## dnm2a – Dynamin-2 in Danio rerio

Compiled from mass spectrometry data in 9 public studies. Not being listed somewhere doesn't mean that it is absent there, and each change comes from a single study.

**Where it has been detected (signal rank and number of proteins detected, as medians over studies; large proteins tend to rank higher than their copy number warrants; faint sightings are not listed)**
- PAC2 cells	rank 880 of 6400 (1 study)
- ventricle	rank 860 of 5000 (1 study)
- atrium	rank 920 of 5300 (1 study)
- eye	rank 750 of 2700 (1 study)
- larval trunk	rank 1600 of 5700 (1 study)
- embryo	rank 1900 of 5700 (2 studies, 670 to 3200)
- sperm	rank 2100 of 4700 (1 study)
- endothelial cells	rank 1400 of 2000 (1 study)
- liver	rank 2300 of 5200 (1 study)